== Dmel\CG2921 – Sugar phosphate phosphatase in Drosophila melanogaster [Q9W298] ==

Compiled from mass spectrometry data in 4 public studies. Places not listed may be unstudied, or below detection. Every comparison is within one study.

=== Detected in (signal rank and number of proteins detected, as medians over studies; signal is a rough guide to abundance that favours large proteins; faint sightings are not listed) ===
testis | #1400 of 5700 (1 study)
S2R+ cells | #1800 of 4200 (1 study)
head | #3600 of 5800 (2 studies, 3200 to 4100)